Macaca mulatta ARPC5L, Actin-related protein 2/3 complex subunit 5

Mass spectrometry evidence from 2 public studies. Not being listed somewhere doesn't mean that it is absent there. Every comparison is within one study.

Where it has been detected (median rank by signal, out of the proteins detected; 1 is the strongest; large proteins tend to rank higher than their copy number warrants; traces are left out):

- superior temporal gyrus; #430 of 6000 (1 study)
- supramarginal gyrus; #560 of 6200 (1 study)
- spleen; #680 of 6400 (1 study)
- primary visual cortex; #300 of 1200 (1 study)
- entorhinal cortex; #360 of 1300 (1 study)
- hypothalamus; #890 of 6100 (1 study)
- stomach; #1000 of 6600 (1 study)
- pancreas; #990 of 5300 (1 study)
- dorsolateral prefrontal cortex; #480 of 1100 (1 study)
- pituitary gland; #1300 of 7200 (1 study)
- duodenum; #1700 of 5900 (1 study)